# Arabidopsis thaliana URT1 UTP:RNA uridylyltransferase 1 [O64642]

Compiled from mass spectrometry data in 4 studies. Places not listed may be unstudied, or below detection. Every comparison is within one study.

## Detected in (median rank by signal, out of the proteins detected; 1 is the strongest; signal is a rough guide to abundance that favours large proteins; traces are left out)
* cell suspension culture [rank 1800 of 4800 (1 study)]
* whole plant [rank 6600 of 10000 (1 study)]

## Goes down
* 72 h white light vs 0 h (etiolated), in whole seedlings of Arabidopsis thaliana Col-0 grown 3 days in the dark: 2.4-fold (n=3)

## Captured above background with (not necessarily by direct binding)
* AtGRP7 RNA-bait pull-down vs empty beads, in pull-downs with beads from nucleoplasmic protein extract of Arabidopsis thaliana: 3.7-fold (n=4)